## F26K9_160 AT3g62730/F26K9_160, Arabidopsis thaliana

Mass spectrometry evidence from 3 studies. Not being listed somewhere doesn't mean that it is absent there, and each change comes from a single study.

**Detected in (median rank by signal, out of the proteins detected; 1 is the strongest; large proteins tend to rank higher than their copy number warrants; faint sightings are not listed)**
- seed	rank 350 of 4600 (2 studies, 190 to 520)

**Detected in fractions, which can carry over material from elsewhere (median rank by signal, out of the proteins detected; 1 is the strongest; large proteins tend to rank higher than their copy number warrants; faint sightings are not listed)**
- seed, monosomes	rank 560 of 6300 (1 study)
- seed, polysomes	rank 510 of 5300 (1 study)

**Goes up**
- Cvi-0 vs Col-0, imbibed seeds, monosomal fraction, in seeds of Arabidopsis thaliana accession Cvi-0 vs seeds of Arabidopsis thaliana accession Col-0: 4.3× (n=3)
- Cvi-0 vs Col-0, imbibed seeds, polysomal fraction, in seeds of Arabidopsis thaliana accession Cvi-0 vs seeds of Arabidopsis thaliana accession Col-0: 2.4× (n=3)

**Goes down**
- 48 h vs 26 h after imbibition, in seeds of Arabidopsis thaliana Col-0: 7.2× (n=3)
- imbibed (48 h) vs after-ripened seeds, monosomal fraction, in seeds of Arabidopsis thaliana accession Cvi-0: 1.7× (n=3)